## Homo sapiens B-cell lymphoma/leukemia 11B (BCL11B)

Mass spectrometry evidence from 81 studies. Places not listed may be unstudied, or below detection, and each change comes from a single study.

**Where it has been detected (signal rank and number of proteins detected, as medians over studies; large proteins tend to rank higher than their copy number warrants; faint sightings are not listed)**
- cortical plate [#190 of 2600 (1 study)]
- MOLT-4 cells [#810 of 5600 (2 studies, 420 to 1200)]
- conventional CD4+ T cells [#840 of 3000 (1 study)]
- naive T cells [#1200 of 5400 (1 study)]
- striatum [#490 of 840 (1 study)]
- KARPAS-45 cells [#1000 of 3400 (1 study)]
- regulatory T cells [#990 of 3100 (1 study)]
- CD3+ T cells [#990 of 3100 (1 study)]
- ALL-SIL cells [#1000 of 3300 (1 study)]
- WaGa cells (Homo sapiens with Merkel cell polyomavirus) [#1200 of 4200 (1 study)]
- CD4+ T cells [#1600 of 7700 (3 studies, 1300 to 1800)]
- P12-ICHIKAWA cells [#1100 of 3300 (1 study)]
- frontal lobe [#1000 of 3000 (1 study)]
- thymus [#1100 of 3100 (1 study)]
- PeTa cells [#1200 of 3700 (1 study)]
- SUP-T1 cells [#1100 of 3100 (1 study)]
- CCRF-CEM cells [#1200 of 3600 (1 study)]
- CD4+CCR6+ T cells [#1500 of 5000 (1 study)]
- memory T cells [#1600 of 5500 (1 study)]
- HPB-ALL cells [#1200 of 3200 (1 study)]
- Jurkat cells [#1700 of 5900 (18 studies, middle half 1300 to 2100)]
- PEER cells [#1300 of 3400 (1 study)]
- CD8+ CAR-T cells [#1900 of 6400 (1 study)]
- D283 Med cells [#2400 of 9600 (1 study)]
- T-ALL cells [#1200 of 2100 (1 study)]
- HSB-2 cells [#1500 of 3300 (1 study)]
- Merkel cell carcinoma xenograft tumor (Homo sapiens with Mus musculus) [#2700 of 11000 (1 study)]
- double-positive cells [#2200 of 5800 (1 study)]
- Ewing sarcoma xenograft tumors (Homo sapiens with Mus musculus) [#2200 of 5600 (1 study)]
- neurons [#2300 of 5800 (1 study)]
- dentate gyrus [#2100 of 4900 (1 study)]
- MOLT-16 cells [#1800 of 3400 (1 study)]
- luminal progenitor cells [#2500 of 5800 (1 study)]
- ovarian carcinoma [#2100 of 4400 (1 study)]
- MKL-1 cells (Homo sapiens with Merkel cell polyomavirus) [#2100 of 3900 (1 study)]
- SEM cells [#3100 of 8100 (1 study)]
- peripheral blood mononuclear cells [#2900 of 6300 (3 studies, 2600 to 4600)]
- T cells [#2400 of 4000 (3 studies, 2100 to 2700)]
- induced regulatory T cells [#2300 of 3500 (1 study)]
- cortical organoids [#3600 of 6100 (1 study)]
- COR-L24 cells [#4300 of 8500 (1 study)]
- neural progenitor cells [#3700 of 5700 (1 study)]
- N/TERT-1 keratinocytes [#4100 of 6900 (1 study)]
- organotypic epidermis [#4100 of 6700 (1 study)]
- cerebral organoids [#4500 of 7500 (3 studies, 1500 to 4700)]
- iPSC-derived cardiomyocytes [#4100 of 6000 (1 study)]
- JJN-3 cells [#4900 of 8400 (1 study)]
- Mast97 cells [#5200 of 8700 (1 study)]
- KM12 cells [#4700 of 6700 (1 study)]
- Ewing sarcoma cells [#5000 of 7300 (1 study)]
- head and neck squamous cell carcinoma tumor [#5600 of 9200 (1 study)]
- LPS141 cells [#5700 of 8200 (1 study)]
- LS180 cells [#7200 of 11000 (1 study)]
- MDA-MB-468 cells [#7400 of 11000 (1 study)]

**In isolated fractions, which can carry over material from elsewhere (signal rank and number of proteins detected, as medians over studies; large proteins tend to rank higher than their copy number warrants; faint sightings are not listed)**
- fetal cortex cerebroids, soluble ECM fraction [#410 of 2800 (1 study)]

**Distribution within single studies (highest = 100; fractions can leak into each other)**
- bone cancer cell lines 100, esophagus cancer cell lines 27, upper aerodigestive tract cancer cell lines 25, stomach cancer cell lines 18, down to soft tissue cancer cell lines 2
- LCC2 cells 100, HCC70 cells 57, HCC1954 cells 49, MCF7 cells 37, down to HCC1569 cells 23
- HCC1143 cells 100, SUM149PT cells 62, BT-20 cells 49, MCF7 cells 42, down to T47D cells 21
- COR-L24 cells 100, TT cells 18, KYSE-270 cells 6
- striatum 100, cerebral cortex 31
- Jurkat cells 100, LPS141 cells 11
- Jurkat cells 100, RKO cells 4, MCF7 cells 3, HepG2 cells 1, down to U2OS cells 1

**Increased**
- 10-week cortical organoids differentiated from human induced pluripotent stem cells vs human induced pluripotent stem cells (UCLiOO017-A-1 line) | cortical organoids (IDMA medium) vs undifferentiated iPSCs | quantified only in IDMA organoid (n=3)
- human induced pluripotent stem cells differentiated into keratinocytes in culture | passage 0 vs day 17 of differentiation | 2.4-fold (n=5)
- human Jurkat T cells | activation for 6 h vs unstimulated | 1.8-fold (n=3)
- early-stage non-small cell lung cancer tumours | squamous cell carcinoma vs adenocarcinoma | 1.4-fold (n=32)
- human SU-DHL-6 diffuse large B cell lymphoma cells | EZH2 inhibitor vs DMSO | 1.7-fold (n=4)
- human SU-DHL-6 diffuse large B cell lymphoma cells | DOT1L inhibitor plus EZH2 inhibitor vs DMSO | 2-fold (n=4)
- intact dorsal forebrain-enriched telencephalic organoids grown from human H9 embryonic stem cells | day 60 vs day 40 | 1.5-fold (n=3)

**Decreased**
- human A673 Ewing sarcoma cells with doxycycline-inducible EWSR1-FLI1 shRNA | doxycycline-induced EWSR1-FLI1 knockdown vs untreated | 2.7-fold (n=3)
- human CHLA-10 Ewing sarcoma cells with doxycycline-inducible EWSR1-FLI1 shRNA | doxycycline-induced EWSR1-FLI1 knockdown vs untreated | 2.4-fold (n=3)
- human CHLA-25 Ewing sarcoma cells with doxycycline-inducible EWSR1-ERG shRNA | doxycycline-induced EWSR1-ERG knockdown vs untreated | 2.4-fold (n=3)
- human EW-7 Ewing sarcoma cells with doxycycline-inducible EWSR1-FLI1 shRNA | doxycycline-induced EWSR1-FLI1 knockdown vs untreated | 2.8-fold (n=3)
- human HEK293 wild-type cells | hypoxia (1% O2, 1 week) vs normoxia (21% O2) | quantified only in Normoxia (n=3)
- human MCF7 breast cancer cells | long-term estrogen-deprived (LTED) vs parental, both serum-starved and unstimulated | 4.8-fold (n=3)
- human MCF7 breast cancer cells | long-term estrogen-deprived (LTED) cells in their own estrogen-free medium vs parental cells in normal medium | 1.6-fold (n=3)
- human MHH-ES-1 Ewing sarcoma cells with doxycycline-inducible EWSR1-FLI1 shRNA | doxycycline-induced EWSR1-FLI1 knockdown vs untreated | 2.3-fold (n=3)
- intact dorsal forebrain-enriched telencephalic organoids grown from human H9 embryonic stem cells | day 120 vs day 90 | 1.3-fold (n=3)
- chromatin fraction of human U2OS ARH3 knockout cells | olaparib vs DMSO, both ARH3 knockout with 90 min H2O2 | 1.7-fold (n=4)

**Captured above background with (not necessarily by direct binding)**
- BirA fusion streptavidin pull-downs from human CTV-1 cells | PU.1-BirA vs NLS-BirA | 3.4-fold (n=3)
- anti-FLAG pull-downs from human HAP1 cells | HDAC1-FLAG pull-down vs control pull-down | quantified only in HDAC1-FLAG (n=3)
- ChIP pull-downs of crosslinked chromatin from human Jurkat cells | MYB ChIP vs IgG ChIP, both DMSO-treated | 3.6-fold (n=4)
- ChIP pull-downs of crosslinked chromatin from human Jurkat cells | MYB ChIP vs IgG ChIP, both dTAG-treated | 4.4-fold (n=4)
- streptavidin pull-downs from human U2OS cells expressing myc-BirA* constructs | myc-BirA*-TLE1 proximity labelling vs myc-BirA* alone | quantified only in TLE1 bait (n=2)
- streptavidin pull-downs from human U2OS cells expressing myc-BirA* constructs | myc-BirA*-TLE3 proximity labelling vs myc-BirA* alone | quantified only in TLE3 bait (n=2)
- immunoprecipitates from human U2OS cells | anti-SUMO2/3 IP vs control IgG IP, in SENP3 knockout cells | quantified only in KO SUMO2/3 IP (n=3)

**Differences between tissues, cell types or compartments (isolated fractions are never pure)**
- Homo sapiens CD4+ T cells | nucleus vs cytosol, resting cells | 14-fold higher (n=3)
- microdissected layers of human developing neocortex | cortical plate vs ventricular zone | 29-fold higher (n=4, technical repeats)
- Homo sapiens | hSYN1::dTomato+ neurons vs SOX2::EGFP+ progenitors at day 40 | 1.9-fold higher (n=3)
- Homo sapiens | hSYN1::dTomato+ neurons vs SOX2::EGFP+ progenitors at day 60 | 3.1-fold higher (n=3)
- Homo sapiens | hSYN1::dTomato+ neurons vs SOX2::EGFP+ progenitors at day 90 | 1.6-fold higher (n=3)

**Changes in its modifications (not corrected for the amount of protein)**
- K686 acetylation (Q9C0K0): human HAP1 cells | HDAC3 knockout with catalytically inactive HDAC3 vs wild type | 2.5-fold lower (n=3)
- S398 phosphorylation (Q9C0K0): human BT-474 cells | 10% serum (10 min) vs untreated | 3-fold lower (n=4)
- S398 phosphorylation (Q9C0K0): human ML-1 cells | 10% serum (10 min) vs untreated | 4-fold lower (n=4)
- S496 phosphorylation (Q9C0K0): human Jurkat T cells | activation for 6 h vs unstimulated | 1.6-fold higher (n=3)
- S497 phosphorylation (Q9C0K0): human Jurkat T cells | activation for 15 min vs unstimulated | 1.7-fold higher (n=3)
- S497 phosphorylation (Q9C0K0): human Jurkat T cells | activation for 6 h vs unstimulated | 1.9-fold higher (n=3)
- S678 phosphorylation (Q9C0K0): human Jurkat T cells | activation for 15 min vs unstimulated | 1.7-fold higher (n=3)
- S789 phosphorylation (Q9C0K0): human Jurkat T cells | activation for 6 h vs unstimulated | 2-fold higher (n=3)
- T260 phosphorylation (Q9C0K0): human Jurkat T cells | activation for 15 min vs unstimulated | 2-fold higher (n=3)